**Indole-3-acrylic acid**

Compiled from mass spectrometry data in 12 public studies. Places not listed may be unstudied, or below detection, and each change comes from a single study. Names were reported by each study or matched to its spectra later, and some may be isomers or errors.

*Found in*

- larva (Danio rerio)	1 study
- HOG cells (Homo sapiens)	1 study
- clear cell renal cell carcinoma (Homo sapiens)	1 study
- kidney (Homo sapiens)	1 study
- Fh1fl/fl cells (Mus musculus)	1 study
- Fh1-/- cells (Mus musculus)	1 study
- liver (Mus musculus)	1 study
- white adipose tissue (Mus musculus)	1 study
- Pfa1 cells (Mus musculus)	1 study
- blood plasma (Mus musculus)	1 study
- small cell lung cancer cells (Mus musculus)	1 study
- gonad (Palaemon serratus)	1 study
- hepatopancreas (Palaemon serratus)	1 study
- nervous gland (Palaemon serratus)	1 study
- cerebral cortex (Rattus norvegicus)	1 study
- feces (microbial community with Homo sapiens)	1 study

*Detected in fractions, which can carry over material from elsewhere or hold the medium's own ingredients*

- cultured cells, culture medium (Bacteroides uniformis)	1 study

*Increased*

- brain cortex of rats | 10 mg/kg ZL006 vs vehicle, in the post-stroke depression model | 12x (n=6)
- whole 7-day-old zebrafish larvae | ndufs2-/- vs wild type | 3.4x (n=3)

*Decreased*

- plasma of adult rhesus macaques | SIV infection (14 days) vs uninfected, both on ad libitum diet | 1.5x (n=6)
- gonads of adult male Palaemon serratus prawns vs gonads of adult female Palaemon serratus prawns | male vs female gonads | 15x (n=10)